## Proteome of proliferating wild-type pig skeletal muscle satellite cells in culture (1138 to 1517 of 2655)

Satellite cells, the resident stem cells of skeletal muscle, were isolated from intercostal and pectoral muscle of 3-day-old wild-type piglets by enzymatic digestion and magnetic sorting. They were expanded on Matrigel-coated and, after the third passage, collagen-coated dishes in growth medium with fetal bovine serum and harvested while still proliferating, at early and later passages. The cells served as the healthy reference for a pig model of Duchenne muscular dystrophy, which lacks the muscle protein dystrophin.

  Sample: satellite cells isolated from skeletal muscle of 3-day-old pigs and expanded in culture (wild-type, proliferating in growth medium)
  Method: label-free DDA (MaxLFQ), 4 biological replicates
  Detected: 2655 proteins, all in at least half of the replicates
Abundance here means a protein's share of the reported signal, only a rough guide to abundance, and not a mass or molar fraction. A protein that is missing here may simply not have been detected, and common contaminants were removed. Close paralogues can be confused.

gene_or_accession,protein,amount (ppm),found_in
XP_020919293.1,protein PRRC2C isoform X20,120,4/4
XP_020929600.1,"serine/threonine-protein phosphatase PGAM5, mitochondrial isoform X2",120,4/4
CAT,Catalase,120,4/4
XP_003129051.1,"electron transfer flavoprotein-ubiquinone oxidoreductase, mitochondrial isoform X1",120,4/4
XP_020926910.1,lipoma-preferred partner,120,4/4
NP_001230609.1,transcription elongation factor A protein 1,120,4/4
XP_020932809.1,guanine nucleotide-binding protein G(s) subunit alpha isoform X1,120,4/4
XP_003127291.1,SUMO-activating enzyme subunit 1 isoform X1,120,4/4
ERO1A,ERO1-like protein alpha,120,4/4
XP_003121777.2,very-long-chain (3R)-3-hydroxyacyl-CoA dehydratase 3,120,4/4
NP_001072139.1,ubiquitin-conjugating enzyme E2 K,120,4/4
XP_005671198.1,redox-regulatory protein FAM213A isoform X3,120,4/4
XP_020938935.1,nucleobindin-2,120,4/4
XP_003356895.2,"grpE protein homolog 1, mitochondrial",120,4/4
COPS6,COP9 signalosome complex subunit 6,120,4/4
XP_020952325.1,microtubule-associated protein 1A isoform X2,120,4/4
XP_003483683.2,"glutathione reductase, mitochondrial",120,4/4
XP_020943317.1,EH domain-containing protein 3,120,4/4
TFRC,Transferrin receptor protein 1,120,4/4
XP_003123385.1,phenylalanine--tRNA ligase alpha subunit isoform X2,120,4/4
XP_020953075.1,charged multivesicular body protein 2a,120,4/4
XP_005663884.2,"thioredoxin, mitochondrial isoform X1",120,4/4
NP_001123450.1,cytochrome b-c1 complex subunit 9,120,4/4
XP_003353391.2,unconventional myosin-Ie isoform X1,120,4/4
XP_020943678.1,mitogen-activated protein kinase 3,120,4/4
XP_013833946.2,alpha-adducin,120,4/4
XP_020942002.1,CAP-Gly domain-containing linker protein 2 isoform X4,120,4/4
XP_020947403.1,chromobox protein homolog 5,120,4/4
XP_020956015.1,transmembrane protein 33 isoform X1,120,4/4
XP_020956360.1,protein transport protein Sec24D,120,4/4
XP_020919395.1,sterol O-acyltransferase 1,120,3/4
NRAS,GTPase NRas,120,4/4
XP_020931922.1,"3-hydroxyisobutyryl-CoA hydrolase, mitochondrial isoform X1",120,4/4
XP_003129306.1,oligosaccharyltransferase complex subunit OSTC,120,4/4
NP_001098761.1,leucyl-cystinyl aminopeptidase,120,4/4
XP_001927405.1,immunoglobulin-binding protein 1,120,4/4
NP_001172108.1,prefoldin subunit 6,120,4/4
XP_020951049.1,filamin-binding LIM protein 1,110,4/4
XP_005654221.2,ATP-dependent RNA helicase DDX18,110,4/4
XP_020932475.1,RNA-binding protein 4 isoform X1,110,4/4
XP_003123719.3,H/ACA ribonucleoprotein complex subunit 2,110,4/4
XP_020938962.1,ras-related protein R-Ras2 isoform X3,110,4/4
XP_003134100.4,endoplasmic reticulum-Golgi intermediate compartment protein 1 isoform X2,110,4/4
XP_003353912.1,FACT complex subunit SSRP1 isoform X2,110,4/4
XP_020951502.1,"adenylate kinase 2, mitochondrial isoform X2",110,4/4
XP_020946096.1,poly(U)-binding-splicing factor PUF60 isoform X2,110,4/4
XP_020925259.1,eukaryotic translation initiation factor 2A isoform X1,110,4/4
XP_003122670.2,metastasis-associated protein MTA2 isoform X1,110,4/4
XP_020943021.1,"bifunctional methylenetetrahydrofolate dehydrogenase/cyclohydrolase, mitochondrial",110,4/4
XP_020950984.1,kinesin-like protein KIF1B isoform X11,110,4/4
XP_003353925.2,mitochondrial carrier homolog 2,110,4/4
XP_020951674.1,mRNA cap guanine-N7 methyltransferase,110,4/4
XP_001927584.1,coatomer subunit zeta-1 isoform X2,110,4/4
XP_013833974.2,janus kinase and microtubule-interacting protein 1 isoform X4,110,2/4
XP_001929258.1,purine nucleoside phosphorylase isoform X3,110,4/4
XP_003360061.3,GPI transamidase component PIG-T isoform X1,110,3/4
XP_020940899.1,rho GTPase-activating protein 1 isoform X2,110,4/4
XP_020928419.1,RRP12-like protein,110,4/4
XP_003123687.4,sequestosome-1 isoform X1,110,4/4
XP_003125491.1,"cytochrome c1, heme protein, mitochondrial",110,4/4
XP_013842153.1,sorting nexin-2 isoform X2,110,4/4
XP_005653924.2,signal recognition particle subunit SRP68,110,4/4
NP_001137188.1,dual specificity mitogen-activated protein kinase kinase 1,110,3/4
XP_020937678.1,182 kDa tankyrase-1-binding protein,110,4/4
NP_001230270.1,"DNA-directed RNA polymerases I, II, and III subunit RPABC3",110,4/4
GOT1,"Aspartate aminotransferase, cytoplasmic",110,4/4
XP_020926436.1,tight junction protein ZO-2 isoform X3,110,4/4
XP_020942048.1,transforming growth factor beta-1-induced transcript 1 protein isoform X1,110,4/4
NP_001153064.1,cytochrome b5 type B,110,4/4
XP_020923425.1,mitochondrial 2-oxoglutarate/malate carrier protein isoform X1,110,4/4
XP_020942217.1,nodal modulator 1,110,4/4
XP_001929313.3,cytosolic purine 5-nucleotidase,110,4/4
XP_003127976.1,leucine-rich repeat-containing protein 40,110,4/4
XP_020952320.1,thioredoxin domain-containing protein 12,110,4/4
FLOT1,Flotillin-1,110,3/4
XP_013845657.1,small glutamine-rich tetratricopeptide repeat-containing protein alpha isoform X1,110,4/4
NP_001230429.1,vesicle transport protein GOT1B,110,4/4
XP_003354827.1,prenylcysteine oxidase 1,110,4/4
XP_003359629.1,nck-associated protein 1 isoform X3,110,4/4
XP_003354527.2,serrate RNA effector molecule homolog,110,4/4
XP_003356696.1,fumarylacetoacetase,110,4/4
NP_001239161.1,peptidyl-prolyl cis-trans isomerase FKBP9 precursor,110,4/4
NP_001231382.1,AP-2 complex subunit sigma isoform 2,110,4/4
XP_020935134.1,"apoptosis-inducing factor 1, mitochondrial isoform X1",110,4/4
XP_020926968.1,mitochondrial import receptor subunit TOM70,110,4/4
XP_003124081.1,"histidine--tRNA ligase, cytoplasmic isoform X2",110,4/4
XP_003359029.4,"NADH dehydrogenase [ubiquinone] flavoprotein 3, mitochondrial isoform X1",110,4/4
NP_001231417.1,nucleobindin-1 precursor,110,4/4
NP_001230730.1,ribose-phosphate pyrophosphokinase 2,110,4/4
XP_013854562.2,importin subunit alpha-7 isoform X2,110,4/4
ANPEP,Aminopeptidase N,110,4/4
NP_001231322.1,ribosome maturation protein SBDS,110,4/4
NP_999539.2,"myosin light chain 1/3, skeletal muscle isoform",110,4/4
XP_013852265.1,microsomal glutathione S-transferase 3 isoform X1,110,4/4
NP_001302727.1,protein LSM14 homolog A,110,4/4
CD47,Leukocyte surface antigen CD47,110,4/4
XP_020919174.1,synaptophysin-like protein 1,110,4/4
XP_001929215.3,FACT complex subunit SPT16 isoform X2,110,4/4
XP_003354151.1,cAMP-dependent protein kinase catalytic subunit alpha isoform X2,110,4/4
XP_003358841.2,coiled-coil domain-containing protein 58,110,4/4
XP_020957034.1,multifunctional protein ADE2,110,4/4
NP_001177123.1,V-type proton ATPase subunit G 1,110,4/4
XP_020938239.1,AP-2 complex subunit alpha-2 isoform X1,110,4/4
XP_020919109.1,insulin-like growth factor 2 mRNA-binding protein 3 isoform X2,110,4/4
XP_020928793.1,eIF-2-alpha kinase activator GCN1,100,4/4
XP_005671695.2,translin isoform X1,100,4/4
XP_020940820.1,SLC35A4 upstream open reading frame protein,100,4/4
XP_003483427.1,"V-type proton ATPase subunit B, brain isoform",100,4/4
XP_001927122.3,adipocyte plasma membrane-associated protein,100,4/4
XP_003125288.1,striatin isoform X2,100,4/4
XP_003128019.3,phospholipid phosphatase 3 isoform X1,100,4/4
COPS4,COP9 signalosome complex subunit 4,100,4/4
XP_005653330.2,xaa-Pro dipeptidase,100,4/4
XP_020921077.1,paraspeckle component 1 isoform X1,100,4/4
NP_001161893.1,endophilin-B1,100,4/4
XP_001928514.1,protein Dr1,100,4/4
ARF6,ADP-ribosylation factor 6,100,4/4
XP_020951716.1,ras-related protein Rab-31,100,4/4
XP_003123114.1,endophilin-A2 isoform X2,100,4/4
XP_003129234.3,"N-alpha-acetyltransferase 15, NatA auxiliary subunit isoform X1",100,4/4
NP_001183950.1,hydroxysteroid dehydrogenase-like protein 2,100,4/4
XP_020947456.1,ras-related protein Rab-5B,100,4/4
XP_005663582.1,RNA-binding protein 8A isoform X2,100,4/4
XP_020921548.1,tripeptidyl-peptidase 2 isoform X7,100,4/4
XP_005652622.1,prefoldin subunit 5,100,4/4
XP_001926511.1,syntaxin-7,100,4/4
XP_003128969.2,protein NOXP20,100,4/4
XP_003133228.3,xaa-Pro aminopeptidase 1 isoform X1,100,4/4
XP_003131380.1,116 kDa U5 small nuclear ribonucleoprotein component,100,4/4
XP_001929053.1,putative acyl-coenzyme A thioesterase 6,100,3/4
XP_020942003.1,general transcription factor II-I isoform X6,100,4/4
PSME3,Proteasome activator complex subunit 3,100,4/4
XP_003128958.1,phosphoglucomutase-2,100,4/4
XP_003126949.1,RNA-binding protein NOB1 isoform X1,100,4/4
XP_020955562.1,sec1 family domain-containing protein 1 isoform X4,100,4/4
XP_005653595.2,kinesin light chain 1 isoform X9,100,4/4
XP_003122620.3,multifunctional methyltransferase subunit TRM112-like protein,100,4/4
XP_020943278.1,atlastin-2 isoform X9,100,3/4
XP_003130289.1,mitochondrial-processing peptidase subunit beta,100,4/4
PREP,Prolyl endopeptidase,100,4/4
XP_005656359.1,signal recognition particle 54 kDa protein,100,4/4
XP_020941364.1,SUMO-conjugating enzyme UBC9 isoform X2,100,4/4
XP_020954119.1,"N(G),N(G)-dimethylarginine dimethylaminohydrolase 2",100,4/4
XP_020939463.1,dynamin-2 isoform X5,100,4/4
XP_020951929.1,polypeptide N-acetylgalactosaminyltransferase 1,100,4/4
NP_001116693.1,beta-hexosaminidase subunit alpha precursor,100,4/4
NP_001231554.1,glutathione synthetase,100,4/4
XP_020930027.1,AP-1 complex subunit beta-1 isoform X3,100,4/4
NP_001302501.1,interferon induced protein with tetratricopeptide repeats 5,100,4/4
XP_020948629.1,ELKS/Rab6-interacting/CAST family member 1 isoform X1,99,4/4
XP_020950368.1,U1 small nuclear ribonucleoprotein 70 kDa,99,4/4
XP_003128900.1,cell growth-regulating nucleolar protein,99,4/4
XP_005660570.2,serine/threonine-protein phosphatase 2A activator isoform X2,99,4/4
XP_020923846.1,glycogen synthase kinase-3 beta isoform X4,99,4/4
XP_020934689.1,extended synaptotagmin-2 isoform X3,99,4/4
XP_003483426.1,serine palmitoyltransferase 1 isoform X1,99,4/4
XP_005655336.1,"very long-chain specific acyl-CoA dehydrogenase, mitochondrial isoform X3",99,4/4
XP_013832907.1,nuclear pore complex protein Nup153 isoform X2,99,4/4
XP_020951820.1,ubiquitin carboxyl-terminal hydrolase 14 isoform X2,99,4/4
XP_005654439.1,bcl-2-associated transcription factor 1 isoform X2,98,4/4
XP_020937174.1,inverted formin-2,98,4/4
XP_020925519.1,guanine nucleotide-binding protein subunit beta-4,98,4/4
MT-ATP8,ATP synthase F(0) complex subunit 8,98,4/4
XP_020947137.1,SUN domain-containing protein 2 isoform X1,98,4/4
XP_020947062.1,sorting and assembly machinery component 50 homolog isoform X1,98,4/4
NP_001231078.1,COP9 signalosome complex subunit 3,98,4/4
DPM1,Dolichol-phosphate mannosyltransferase subunit 1,98,4/4
XP_020920179.1,importin-9 isoform X2,98,4/4
XP_020922048.1,COP9 signalosome complex subunit 1 isoform X1,97,4/4
XP_020925725.1,"dynamin-like 120 kDa protein, mitochondrial isoform X4",97,4/4
XP_003127338.2,apoptosis regulator BAX isoform X1,97,4/4
XP_020943792.1,protein bicaudal D homolog 2 isoform X2,97,4/4
NP_001231160.1,pinin,97,4/4
NP_001230549.1,cytoplasmic dynein 1 light intermediate chain 2,97,4/4
NP_001302738.1,cytochrome P450 family 20 subfamily A member 1,97,4/4
XP_020922099.1,hepatocyte growth factor-regulated tyrosine kinase substrate isoform X4,97,4/4
XP_003121747.3,vacuolar protein sorting-associated protein 4B,97,4/4
XP_003128996.1,glucosamine-6-phosphate isomerase 2 isoform X1,97,4/4
XP_005666626.1,recombining binding protein suppressor of hairless isoform X4,96,4/4
NP_001230371.1,syntaxin-12,96,4/4
XP_020946556.1,protein canopy homolog 2 isoform X1,96,4/4
XP_013846262.1,transportin-3 isoform X1,96,4/4
XP_020942457.1,NADH dehydrogenase [ubiquinone] 1 beta subcomplex subunit 10,96,4/4
XP_020933437.1,elongation factor 1-alpha 2,96,4/4
XP_005672882.2,transmembrane 9 superfamily member 4 isoform X1,96,4/4
XP_003124688.4,periplakin isoform X1,96,4/4
XP_020924861.1,NEDD8-activating enzyme E1 catalytic subunit isoform X5,96,4/4
XP_003129085.4,DNA-directed RNA polymerase II subunit RPB2,96,4/4
XP_003359413.1,gamma-adducin isoform X2,95,4/4
XP_020957268.1,heat shock 70 kDa protein 4L,95,4/4
XP_020949018.1,F-box only protein 6 isoform X2,95,4/4
NP_001230149.1,"lon protease homolog, mitochondrial",95,4/4
STAT3,Signal transducer and activator of transcription 3,95,4/4
XP_020944311.1,adenosylhomocysteinase 2 isoform X2,95,4/4
XP_020925800.1,synaptosomal-associated protein 23 isoform X2,95,4/4
XP_003134012.3,superkiller viralicidic activity 2-like 2,95,4/4
XP_020934724.1,microtubule-associated protein 1S isoform X1,95,4/4
XP_003124947.3,phosducin-like protein 3,95,4/4
XP_020920186.1,aminopeptidase B,94,4/4
NP_001033720.1,prostaglandin E synthase,94,3/4
NP_999471.1,peroxisomal multifunctional enzyme type 2,94,4/4
XP_003135546.1,isocitrate dehydrogenase,94,4/4
IFI30,Gamma-interferon-inducible-lysosomal thiol reductase,94,4/4
XP_003358692.1,latexin,94,4/4
XP_003132136.3,dolichyl-diphosphooligosaccharide--protein glycosyltransferase subunit STT3B,94,4/4
XP_003481707.1,ras-related protein Rab-21,93,4/4
XP_020952203.1,dedicator of cytokinesis protein 7 isoform X1,93,4/4
XP_020943085.1,calcineurin subunit B type 1,93,4/4
XP_020925462.1,fibronectin type III domain-containing protein 3B isoform X2,93,4/4
XP_020951421.1,pumilio homolog 1 isoform X29,93,4/4
XP_005662547.2,glutamine--fructose-6-phosphate aminotransferase [isomerizing] 1 isoform X1,93,4/4
XP_003122675.1,flap endonuclease 1,93,4/4
XP_020926736.1,ribosomal RNA processing protein 1 homolog A isoform X2,93,4/4
NP_001193269.1,cell cycle and apoptosis regulator protein 2,93,4/4
XP_020947602.1,exportin-T isoform X2,93,4/4
XP_020925657.1,insulin-like growth factor 2 mRNA-binding protein 2 isoform X2,93,4/4
XP_020950833.1,nucleolar complex protein 2 homolog isoform X2,93,4/4
NP_001231166.1,nuclear ubiquitous casein and cyclin-dependent kinase substrate 1,93,4/4
XP_020921244.1,succinate--CoA ligase,92,4/4
STAT1,Signal transducer and activator of transcription 1,92,4/4
XP_020923182.1,bleomycin hydrolase,92,4/4
XP_020944974.1,aspartyl/asparaginyl beta-hydroxylase isoform X1,92,4/4
XP_020930714.1,"RNA-binding motif, single-stranded-interacting protein 1 isoform X13",92,4/4
XP_003123542.1,6-phosphogluconolactonase isoform X1,92,4/4
NP_999540.1,four and a half LIM domains protein 1,92,4/4
XP_020956028.1,arfaptin-1 isoform X3,92,4/4
XP_001926413.2,glutamate--cysteine ligase regulatory subunit,91,4/4
NP_001230558.1,lysosomal protective protein precursor,91,4/4
XP_005660946.1,catenin delta-1 isoform X1,91,4/4
NP_001231316.1,tumor protein D52,91,4/4
XP_020948034.1,pregnancy zone protein,91,4/4
XP_013837554.1,sodium/potassium-transporting ATPase subunit beta-3 isoform X1,91,4/4
NP_001172063.1,actin-related protein 2/3 complex subunit 5-like protein,90,4/4
XP_003359136.2,transmembrane emp24 domain-containing protein 2,90,4/4
XP_020921513.1,transmembrane 9 superfamily member 2,90,4/4
XP_020941055.1,endoplasmic reticulum aminopeptidase 1,90,4/4
MAOA,Amine oxidase [flavin-containing] A,90,4/4
XP_005661912.1,actin-related protein 2/3 complex subunit 1A isoform X1,90,4/4
NP_001279034.1,deoxynucleoside triphosphate triphosphohydrolase SAMHD1,90,4/4
XP_020930806.1,CLIP-associating protein 1 isoform X1,90,4/4
NP_001230557.1,general transcription factor IIF subunit 2,90,4/4
XP_005655974.2,"persulfide dioxygenase ETHE1, mitochondrial",90,4/4
XP_005657622.1,peptidyl-prolyl cis-trans isomerase FKBP7 isoform X2,90,4/4
XP_013835617.1,glyoxalase domain-containing protein 4,90,4/4
XP_020943837.1,constitutive coactivator of PPAR-gamma-like protein 1 isoform X2,90,4/4
UCHL3,Ubiquitin carboxyl-terminal hydrolase isozyme L3,89,4/4
XP_005661801.1,protein Red,89,4/4
XP_020943279.1,cytochrome P450 1B1,89,4/4
XP_003128033.2,UPF0587 protein C1orf123 homolog,89,4/4
XP_020923635.1,phosphoribosyl pyrophosphate synthase-associated protein 2 isoform X2,89,4/4
XP_005655404.1,protein LYRIC isoform X1,89,4/4
NP_001231909.1,prefoldin subunit 3,89,4/4
XP_005663224.1,"NADH dehydrogenase [ubiquinone] iron-sulfur protein 2, mitochondrial isoform X2",89,3/4
XP_020948087.1,chromodomain-helicase-DNA-binding protein 4 isoform X2,89,4/4
PHPT1,14 kDa phosphohistidine phosphatase,89,4/4
XP_013840227.1,probable glutathione peroxidase 8 isoform X3,89,4/4
CYB5A,Cytochrome b5,89,4/4
XP_020939125.1,homer protein homolog 3 isoform X1,88,4/4
NP_001302675.1,carbonyl reductase,88,4/4
XP_020939350.1,very-long-chain enoyl-CoA reductase isoform X2,88,4/4
NP_001231279.1,carboxymethylenebutenolidase homolog,88,4/4
XP_003123686.3,glutamine--fructose-6-phosphate aminotransferase [isomerizing] 2,88,4/4
XP_001925353.2,histone deacetylase 2,88,4/4
XP_003135253.4,magnesium transporter protein 1,88,4/4
XP_005672173.1,"NADH-ubiquinone oxidoreductase 75 kDa subunit, mitochondrial",88,4/4
XP_020941922.1,mitochondrial fission 1 protein,88,4/4
XP_005656819.2,"acyl carrier protein, mitochondrial isoform X1",88,4/4
XP_020930787.1,"alkyldihydroxyacetonephosphate synthase, peroxisomal isoform X1",88,4/4
XP_001928380.1,"acetyl-CoA acetyltransferase, cytosolic",87,4/4
NP_001098771.1,COP9 signalosome complex subunit 2,87,4/4
NP_999452.1,glia-derived nexin precursor,87,4/4
XP_020940689.1,synaptopodin,87,4/4
NP_001090953.1,"cytochrome c oxidase subunit 7A2, mitochondrial",87,4/4
XP_020951332.1,regulator of chromosome condensation isoform X4,87,4/4
XP_003134775.1,NADH dehydrogenase [ubiquinone] 1 alpha subcomplex subunit 5 isoform X1,87,4/4
XP_020929117.1,BAG family molecular chaperone regulator 3,87,4/4
DCTN3,Dynactin subunit 3,87,4/4
XP_003483722.2,histone acetyltransferase type B catalytic subunit,87,4/4
XP_003481845.1,AP-1 complex subunit gamma-1 isoform X2,87,4/4
XP_020958213.1,tyrosine-protein phosphatase non-receptor type 12 isoform X2,87,4/4
NP_001124203.1,bystin,87,4/4
XP_020947081.1,protein kinase C and casein kinase substrate in neurons protein 2 isoform X1,87,4/4
XP_003123233.2,NADH dehydrogenase [ubiquinone] 1 alpha subcomplex subunit 7,86,4/4
XP_003483550.1,protein transport protein Sec24C isoform X2,86,4/4
XP_020948971.1,wiskott-Aldrich syndrome protein family member 2 isoform X1,86,4/4
XP_020950119.1,rho guanine nucleotide exchange factor 1 isoform X12,86,4/4
XP_001926332.2,"short/branched chain specific acyl-CoA dehydrogenase, mitochondrial",86,4/4
XP_003135104.1,"NADH dehydrogenase [ubiquinone] 1 beta subcomplex subunit 11, mitochondrial isoform X2",86,4/4
XP_003133584.1,WD repeat-containing protein 75 isoform X2,86,3/4
XP_020948917.1,guanine nucleotide-binding protein G(I)/G(S)/G(O) subunit gamma-12 isoform X1,86,4/4
NP_001231175.1,probable 28S rRNA (cytosine(4447)-C(5))-methyltransferase,86,4/4
XP_020949619.1,CCR4-NOT transcription complex subunit 1 isoform X8,86,3/4
NP_001090896.1,MHC class I antigen 3 precursor,86,4/4
XP_001928105.1,sorting nexin-12,86,4/4
XP_020929416.1,HEAT repeat-containing protein 1,85,4/4
CTSK,Cathepsin K,85,4/4
XP_003129882.1,KDEL motif-containing protein 2 isoform X9,85,4/4
XP_003354884.1,DNA mismatch repair protein Msh6 isoform X2,85,4/4
XP_020942063.1,syntaxin-4,85,4/4
MYL9,Myosin regulatory light polypeptide 9,85,4/4
XP_020925965.1,follistatin-related protein 1 isoform X1,85,4/4
XP_005661254.2,AP-1 complex subunit mu-1 isoform X1,85,4/4
XP_003482893.1,malignant T-cell-amplified sequence 1,85,4/4
XP_001928898.1,LDLR chaperone MESD,85,4/4
XP_005654535.1,protein disulfide-isomerase TMX3 isoform X1,85,4/4
XP_005657071.1,phosphatidylinositol transfer protein alpha isoform isoform X1,85,4/4
XP_020933506.1,protein Hook homolog 3 isoform X2,85,4/4
NP_001231843.1,synaptobrevin homolog YKT6,85,4/4
ROCK2,Rho-associated protein kinase 2,85,4/4
NP_001177145.1,diablo IAP-binding mitochondrial protein,85,4/4
XP_020957193.1,U6 snRNA-associated Sm-like protein LSm6 isoform X2,85,4/4
XP_005666396.1,RNA-binding protein 25 isoform X1,84,4/4
GALM,Galactose mutarotase,84,4/4
XP_003359464.1,kinesin heavy chain,84,4/4
XP_020918147.1,prolyl 4-hydroxylase subunit alpha-3 isoform X1,84,4/4
NP_001274775.1,GTP-binding protein Rheb,84,4/4
XP_020936813.1,mitochondrial-processing peptidase subunit alpha,84,4/4
PRKAR1A,cAMP-dependent protein kinase type I-alpha regulatory subunit,84,4/4
XP_020946350.1,neurogenic locus notch homolog protein 2 isoform X3,84,4/4
NP_001193308.1,lipase maturation factor 2,84,4/4
XP_020942571.1,UPF0585 protein C16orf13 homolog,84,4/4
XP_020930213.1,pre-mRNA-processing factor 40 homolog A isoform X10,84,4/4
XP_020953711.1,peptidyl-prolyl cis-trans isomerase FKBP5 isoform X1,84,4/4
XP_005656031.1,hsp70-binding protein 1,84,4/4
XP_020924672.1,sarcolemmal membrane-associated protein isoform X1,83,4/4
NP_001182495.1,serine/arginine-rich splicing factor 9,83,4/4
XP_020923483.1,phospholipid scramblase 3,83,4/4
XP_020946044.1,plectin isoform X21,83,4/4
XP_020942748.1,septin-10 isoform X1,83,4/4
XP_020947116.1,PHD finger-like domain-containing protein 5A isoform X2,83,4/4
NP_001106922.1,serine/threonine-protein phosphatase 2A 56 kDa regulatory subunit delta isoform,83,4/4
XP_001928049.1,GMP reductase 2 isoform X1,83,4/4
XP_003134753.1,calumenin isoform X2,83,4/4
XP_005665094.1,ephrin type-A receptor 2,83,4/4
XP_020933000.1,minor histocompatibility antigen H13 isoform X1,83,4/4
XP_001928925.1,activator of 90 kDa heat shock protein ATPase homolog 1,83,4/4
DHRS4,Dehydrogenase/reductase SDR family member 4,83,4/4
NP_001090941.1,"SRA stem-loop-interacting RNA-binding protein, mitochondrial",83,4/4
NP_001392443.1,fibroblast growth factor 2,83,4/4
XP_001926651.2,zinc finger CCCH domain-containing protein 15,82,4/4
XP_003483480.1,endoplasmic reticulum resident protein 29,82,4/4
XP_020940895.1,cytoskeleton-associated protein 5 isoform X4,82,4/4
XP_003356314.1,U5 small nuclear ribonucleoprotein 40 kDa protein,82,4/4
XP_020918365.1,transcriptional coactivator YAP1,82,4/4
XP_020949669.1,NEDD8-activating enzyme E1 regulatory subunit,82,4/4
XP_003132922.1,26S proteasome non-ATPase regulatory subunit 9,82,4/4
GLTP,Glycolipid transfer protein,82,4/4
XP_005667302.1,spliceosome-associated protein CWC15 homolog,82,4/4
NP_001272898.1,PDZ and LIM domain protein 4,82,3/4
NP_001231852.1,armadillo repeat-containing protein 10,82,4/4
NP_001095297.1,MKI67 FHA domain-interacting nucleolar phosphoprotein,81,4/4
XP_005652934.1,UV excision repair protein RAD23 homolog A isoform X2,81,4/4
XP_005672335.1,eukaryotic translation initiation factor 4E type 2 isoform X4,81,4/4
XP_005657447.1,vacuolar protein sorting-associated protein 26A isoform X3,81,4/4
NP_001231091.1,sorbitol dehydrogenase,81,4/4
XP_003131067.4,exosome complex exonuclease RRP44 isoform X1,81,4/4
NP_001230731.1,ras-related protein Rab-8A,81,4/4
XP_020929278.1,BRISC complex subunit Abro1,81,2/4
SDHC,"Succinate dehydrogenase cytochrome b560 subunit, mitochondrial",81,4/4
NP_001156877.1,importin subunit alpha-5,81,4/4
XP_020929662.1,insulin-degrading enzyme isoform X4,81,4/4
XP_020943073.1,"NFU1 iron-sulfur cluster scaffold homolog, mitochondrial isoform X3",81,4/4
XP_003133417.1,proline synthase co-transcribed bacterial homolog protein isoform X1,81,4/4
XP_020922505.1,glycylpeptide N-tetradecanoyltransferase 1,81,4/4
XP_005657895.2,protein PBDC1 isoform X1,81,4/4
XP_013836683.2,rabankyrin-5 isoform X1,81,4/4
XP_020928532.1,probable E3 ubiquitin-protein ligase HERC4 isoform X2,80,4/4
NP_001230827.1,WD40 repeat-containing protein SMU1,80,4/4
XP_013854793.2,dnaJ homolog subfamily B member 4 isoform X1,80,4/4
NAXE,NAD(P)H-hydrate epimerase,80,4/4
NP_001131108.1,adapter molecule crk,80,4/4
XP_020947723.1,dynamin-1-like protein isoform X8,80,4/4
QKI,KH domain-containing RNA-binding protein QKI,80,4/4
XP_020943680.1,serine/threonine-protein phosphatase 4 catalytic subunit,80,4/4
XP_020946667.1,RNA binding protein fox-1 homolog 2 isoform X12,80,4/4
NP_001231661.1,carbonyl reductase,80,4/4
XP_020932773.1,serine/threonine-protein kinase 10,80,4/4
XP_020946165.1,gasdermin-D,79,4/4
Jup,Junction plakoglobin,79,4/4
NP_001107753.1,transcription factor p65,79,4/4